== Proteome of wild-type Drosophila melanogaster male accessory glands immediately after mating (1 to 185 of 1481) ==

The paired accessory glands of adult male fruit flies make most of the seminal fluid. They are built from many main cells and a few secondary cells. Glands were dissected from wild-type males that had been frozen right after copulation, so part of their secretory content had just been transferred to the female.

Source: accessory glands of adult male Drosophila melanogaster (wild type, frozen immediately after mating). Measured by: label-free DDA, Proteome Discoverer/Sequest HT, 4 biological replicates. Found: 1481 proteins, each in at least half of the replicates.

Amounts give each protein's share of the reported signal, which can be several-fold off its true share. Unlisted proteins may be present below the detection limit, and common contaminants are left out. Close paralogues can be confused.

1. Acp36DE, Accessory gland protein 36DE, isoform B [300000 ppm]
2. CG17097, AB hydrolase-1 domain-containing protein [83000 ppm]
3. Mst57Da, Accessory gland-specific peptide 57Da [53000 ppm]
4. Acp53C14b, ACP53C14B [40000 ppm]
5. Acp53Ea, Accessory gland protein Acp53Ea [36000 ppm]
6. SP, Accessory gland-specific peptide 70A [31000 ppm]
7. Tkt, transketolase [20000 ppm]
8. CG17093, GH11711p [15000 ppm]
9. Acp53C14a, ACP53C14A [10000 ppm]
10. Pdi, Protein disulfide-isomerase [9100 ppm]
11. Acp26Aa, Accessory gland-specific peptide 26Aa [7300 ppm]
12. mfas, Midline fasciclin, isoform C [7100 ppm]
13. Stoml2, IP15825p [6600 ppm]
14. Hsc70-3, Endoplasmic reticulum chaperone BiP [6200 ppm]
15. CG31883, Uncharacterized protein [5900 ppm]
16. CG14061, Aquarius [5900 ppm]
17. lectin-46Ca, Lectin-46Ca [5600 ppm]
18. CG30395, Uncharacterized protein [5500 ppm]
19. Dmel\CG17472, GEO08953p1 [4700 ppm]
20. eEF1alpha1, Elongation factor 1-alpha 1 [4600 ppm]
21. lectin-46Cb, AT03573p [4300 ppm]
22. Spn3, Serpin 38F, isoform A [4200 ppm]
23. Gp93, Heat shock protein 83 [4000 ppm]
24. sesB, ADP,ATP carrier protein [4000 ppm]
25. blw, ATP synthase subunit alpha, mitochondrial [3400 ppm]
26. porin, Voltage-dependent anion-selective channel [3400 ppm]
27. eEF2, Eukaryotic translation elongation factor 2 [3000 ppm]
28. CG2943, ER membrane protein complex subunit 1 [3000 ppm]
29. lectin-29Ca, Lectin-29Ca [2800 ppm]
30. CG31680, Uncharacterized protein [2800 ppm]
31. Ost48, Dolichyl-diphosphooligosaccharide--protein glycosyltransferase 48 kDa subunit [2800 ppm]
32. lectin-30A, IP20609p [2600 ppm]
33. Sfp79B, GEO11741p1 [2400 ppm]
34. Spn2, Serpin 28F [2300 ppm]
35. pAbp, Polyadenylate-binding protein [2300 ppm]
36. ATPsynbeta, ATP synthase subunit beta, mitochondrial [2200 ppm]
37. RpS3, Small ribosomal subunit protein uS3 [2200 ppm]
38. CG33303, Dolichyl-diphosphooligosaccharide--protein glycosyltransferase subunit 1 [2200 ppm]
39. RpS3A, Small ribosomal subunit protein eS1 [2200 ppm]
40. Acp76A, Accessory gland protein Acp76A [2200 ppm]
41. RpL7A, 60S ribosomal protein L7a [2200 ppm]
42. His4, Histone H4 [2100 ppm]
43. CG6370, Dolichyl-diphosphooligosaccharide--protein glycosyltransferase subunit 2 [2100 ppm]
44. RpL4, Large ribosomal subunit protein uL4 [1900 ppm]
45. alpha-Man-IIb, Alpha-mannosidase [1900 ppm]
46. Sfp26Ad, HDC01001 [1800 ppm]
47. RpS16, Small ribosomal subunit protein uS9 [1800 ppm]
48. RpL13, Large ribosomal subunit protein eL13 [1800 ppm]
49. His3.3A, Histone H3.3A [1800 ppm]
50. RpL22, Large ribosomal subunit protein eL22 [1800 ppm]
51. Atpalpha, Sodium/potassium-transporting ATPase subunit alpha [1700 ppm]
52. RpS14b, Small ribosomal subunit protein uS11B [1700 ppm]
53. His2B, Histone H2B [1700 ppm]
54. RpS4, Small ribosomal subunit protein eS4 [1700 ppm]
55. Glt, Glutactin [1700 ppm]
56. Adh, Alcohol dehydrogenase [1600 ppm]
57. Sfp78E, Seminal fluid protein 78E, isoform B [1600 ppm]
58. Hsc70-4, Heat shock 70 kDa protein cognate 4 [1600 ppm]
59. mys, Integrin beta [1500 ppm]
60. CG42564, SCP domain-containing protein [1500 ppm]
61. RpS9, 40S ribosomal protein S9 [1500 ppm]
62. RpS8, 40S ribosomal protein S8 [1500 ppm]
63. CG6455, MICOS complex subunit MIC60 [1500 ppm]
64. CG31418, Uncharacterized protein [1500 ppm]
65. RpL8, Large ribosomal subunit protein uL2 [1500 ppm]
66. RpS19a, Small ribosomal subunit protein eS19A [1500 ppm]
67. Acp, GH10507p [1400 ppm]
68. CG9997, Uncharacterized protein, isoform A [1400 ppm]
69. RpLP0, Large ribosomal subunit protein uL10 [1400 ppm]
70. CG14034, Uncharacterized protein, isoform B [1400 ppm]
71. RpL18A, Large ribosomal subunit protein eL20 [1400 ppm]
72. alt, Aluminum tubes, isoform G [1400 ppm]
73. CG1648, Uncharacterized protein, isoform B [1300 ppm]
74. RpS6, Small ribosomal subunit protein eS6 [1300 ppm]
75. CG2852, Peptidyl-prolyl cis-trans isomerase [1300 ppm]
76. Ca-P60A, Calcium-transporting ATPase [1300 ppm]
77. BG642163, BG642163, isoform A [1300 ppm]
78. Dmel\CG31659, IP07407p [1300 ppm]
79. CG6690, Sulfhydryl oxidase [1300 ppm]
80. RpS11, Small ribosomal subunit protein uS17 [1300 ppm]
81. ergic53, Ergic53, isoform A [1300 ppm]
82. ERp60, Protein disulfide-isomerase [1200 ppm]
83. RpL10, Ribosomal protein L10, isoform E [1200 ppm]
84. RpS13, Small ribosomal subunit protein uS15 [1200 ppm]
85. RpL5, Large ribosomal subunit protein uL18 [1200 ppm]
86. RpL14, Large ribosomal subunit protein eL14 [1200 ppm]
87. RpL23A, FI01658p [1200 ppm]
88. alphaTub84D, Tubulin alpha-3 chain [1200 ppm]
89. RpS2, 40S ribosomal protein S2 [1200 ppm]
90. Cpr, NADPH--cytochrome P450 reductase [1200 ppm]
91. Sec63, RE14391p [1200 ppm]
92. alphaCop, Coatomer subunit alpha [1200 ppm]
93. ATPsyngamma, ATP synthase subunit gamma, mitochondrial [1200 ppm]
94. RpL3, Large ribosomal subunit protein uL3 [1200 ppm]
95. RpL26, GEO07453p1 [1100 ppm]
96. LanA, Laminin subunit alpha [1100 ppm]
97. CG15116, Glutathione peroxidase [1100 ppm]
98. RpL6, 60S ribosomal protein L6 [1100 ppm]
99. alpha-Spec, Alpha spectrin, isoform B [1100 ppm]
100. CtsK2, GH01592p [1100 ppm]
101. RpL27A, 60S ribosomal protein L27a [1100 ppm]
102. RpS25, Small ribosomal subunit protein eS25 [1100 ppm]
103. CHOp24, CHOp24, isoform A [1100 ppm]
104. RpL27, 60S ribosomal protein L27 [1000 ppm]
105. Spase25, Signal peptidase complex subunit 2 [1000 ppm]
106. TER94, Transitional endoplasmic reticulum ATPase TER94 [1000 ppm]
107. ERp44, Endoplasmic reticulum protein 44, isoform A [1000 ppm]
108. lva, Lava lamp, isoform D [1000 ppm]
109. CG6071, Aminopeptidase [1000 ppm]
110. RpS18, Small ribosomal subunit protein uS13 [1000 ppm]
111. CG34002, SCP domain-containing protein [990 ppm]
112. RpS7, Small ribosomal subunit protein eS7 [990 ppm]
113. Argk, Arginine kinase [980 ppm]
114. RpS27, 40S ribosomal protein S27 [950 ppm]
115. Cnx99A, Calnexin 99A, isoform A [950 ppm]
116. Act42A, Actin-42A [950 ppm]
117. Sfp53D, GEO11767p1 [940 ppm]
118. COX5A, Cytochrome c oxidase subunit 5A, mitochondrial [930 ppm]
119. UQCR-C1, Mitochondrial-processing peptidase subunit beta [930 ppm]
120. Lam, Lamin Dm0 [920 ppm]
121. p24-2, LP01981p [890 ppm]
122. CG31419, Secreted protein [890 ppm]
123. RpL23, Large ribosomal subunit protein uL14 [890 ppm]
124. bai, Transmembrane emp24 domain-containing protein bai [880 ppm]
125. CG32985, Uncharacterized protein [870 ppm]
126. RpL11, Large ribosomal subunit protein uL5 [870 ppm]
127. RpL7, Ribosomal protein L7, isoform B [870 ppm]
128. RpL28, Large ribosomal subunit protein eL28 [870 ppm]
129. beta-Spec, Spectrin beta chain [870 ppm]
130. RpS15Aa, Small ribosomal subunit protein uS8A [860 ppm]
131. Ostgamma, GH11935p [860 ppm]
132. CtsL1, Cathepsin L1 [860 ppm]
133. Mlc2, Myosin regulatory light chain 2 [860 ppm]
134. Act57B, Actin-57B [850 ppm]
135. vkg, Viking, isoform A [850 ppm]
136. SP191, AT20289p [850 ppm]
137. RpL10Ab, Large ribosomal subunit protein uL1 [830 ppm]
138. Trp1, Translocation protein SEC62 [830 ppm]
139. Alp4, Alkaline phosphatase 4 [830 ppm]
140. beta'COP, Coatomer subunit beta' [830 ppm]
141. RpL19, Large ribosomal subunit protein eL19 [820 ppm]
142. BP1077, HDC03337 [790 ppm]
143. Mpcp2, Phosphate carrier protein, mitochondrial [770 ppm]
144. LanB2, Laminin subunit gamma-1 [770 ppm]
145. UQCR-C2, AT02348p [770 ppm]
146. awd, Nucleoside diphosphate kinase [770 ppm]
147. LanB1, Laminin subunit beta-1 [760 ppm]
148. RpL15, Large ribosomal subunit protein eL15 [750 ppm]
149. CG15635, Basic proline-rich protein-like [750 ppm]
150. Col4a1, Collagen alpha-1(IV) chain [740 ppm]
151. CG44088, Uncharacterized protein [720 ppm]
152. RpS17, Small ribosomal subunit protein eS17 [720 ppm]
153. Hsp83, Heat shock protein 83 [710 ppm]
154. Ald, Fructose-bisphosphate aldolase [710 ppm]
155. CG30438, UDP-glucuronosyltransferase [710 ppm]
156. gammaCop, Coatomer subunit gamma [700 ppm]
157. Dp1, Dodeca-satellite-binding protein 1, isoform A [700 ppm]
158. RpL32, Large ribosomal subunit protein eL32 [690 ppm]
159. RpL9, Large ribosomal subunit protein uL6 [690 ppm]
160. Rack1, Small ribosomal subunit protein RACK1 [690 ppm]
161. CG31413, Sulfhydryl oxidase [690 ppm]
162. Tm2, Tropomyosin 2, isoform E [680 ppm]
163. Prm, FI03688p [680 ppm]
164. RpL18, Large ribosomal subunit protein eL18 [660 ppm]
165. RpL12, 60S ribosomal protein L12 [650 ppm]
166. GstS1, Glutathione S-transferase S1 [640 ppm]
167. Sfp70A4, GEO11768p1 [640 ppm]
168. RpS5a, Small ribosomal subunit protein uS7A [640 ppm]
169. His1:CG33807, Histone H1 [640 ppm]
170. ATPsynO, ATP synthase subunit O, mitochondrial [630 ppm]
171. ATPsyn-d, ATP synthase subunit d, mitochondrial [630 ppm]
172. RpS23, 40S ribosomal protein S23 [630 ppm]
173. RpL21, 60S ribosomal protein L21 [630 ppm]
174. RpLP1, Large ribosomal subunit protein P1 [620 ppm]
175. RpL31, Large ribosomal subunit protein eL31 [610 ppm]
176. CG9914, Beta hydroxy acid dehydrogenase 1, isoform A [610 ppm]
177. zip, Zipper, isoform F [610 ppm]
178. RpS10b, Small ribosomal subunit protein eS10B [610 ppm]
179. Mf, Mf5 protein [610 ppm]
180. Ugt35b, UDP-glucuronosyltransferase [600 ppm]
181. eEF1gamma, Elongation factor 1-gamma [590 ppm]
182. RpL13A, Large ribosomal subunit protein uL13 [590 ppm]
183. CG17843, Sulfhydryl oxidase [590 ppm]
184. Tudor-SN, Staphylococcal nuclease domain-containing protein 1 [590 ppm]
185. RpL24, Large ribosomal subunit protein eL24 [590 ppm]

Seminal fluid proteins, including Acp36DE, CG17097, Mst57Da, the Acp53 proteins and sex peptide, dominate the top of the list. ER chaperones and glycosylation machinery (Pdi, BiP, Gp93 and oligosaccharyltransferase subunits) are prominent, which fits a tissue specialised for heavy protein secretion.